adcA (Putative adhesin autotransporter) in Citrobacter rodentium [D2TIR8]

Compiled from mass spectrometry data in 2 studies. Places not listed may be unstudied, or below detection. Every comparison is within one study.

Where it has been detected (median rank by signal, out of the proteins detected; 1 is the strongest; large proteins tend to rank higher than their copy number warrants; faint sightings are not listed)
colon epithelium (Mus musculus with Citrobacter rodentium) [#4300 of 6300 (1 study)]

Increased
EpCAM+ colonic epithelial cells sorted from distal colon of C57BL/6 mice | wild-type C. rodentium-attached cells (6 dpi) vs uninfected | 15x (n=3)
EpCAM+ colonic epithelial cells sorted from distal colon of C57BL/6 mice | CRM12 C. rodentium-attached cells (6 dpi) vs uninfected | 6.6x (n=3)
EpCAM+ colonic epithelial cells sorted from distal colon of C57BL/6 mice | C. rodentium-attached vs non-attached cells, wild-type infection at 6 dpi | 8.1x (n=3)
EpCAM+ colonic epithelial cells sorted from distal colon of C57BL/6 mice | C. rodentium-attached vs non-attached cells, CRM12 infection at 6 dpi | 3.9x (n=3)